Title: Outer dynein arm-docking complex subunit 4 (Odad4), Rattus norvegicus

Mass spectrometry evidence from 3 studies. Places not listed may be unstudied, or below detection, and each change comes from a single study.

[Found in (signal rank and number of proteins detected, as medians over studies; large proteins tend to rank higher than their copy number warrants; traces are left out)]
* INS-1 cells  #2100 of 5000 (1 study)
* INS-1E cells  #3900 of 10000 (1 study)
* testis  #3100 of 5600 (1 study)

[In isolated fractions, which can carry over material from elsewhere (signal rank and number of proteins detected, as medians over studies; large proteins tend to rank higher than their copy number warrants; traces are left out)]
* INS-1E cells, cytoplasm  #1600 of 6800 (1 study)

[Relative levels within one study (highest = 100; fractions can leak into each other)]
* fractions of INS-1E cells: cytoplasm 100, whole 27, nucleus 4, membranes 4

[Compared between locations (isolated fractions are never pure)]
* cytoplasm vs total lysate — Rattus norvegicus INS-1E cells — 2.8-fold higher (n=3)
* membrane fraction vs total lysate — Rattus norvegicus INS-1E cells — 8.3-fold lower (n=3)
* nucleus vs total lysate — Rattus norvegicus INS-1E cells — 5.9-fold lower (n=3)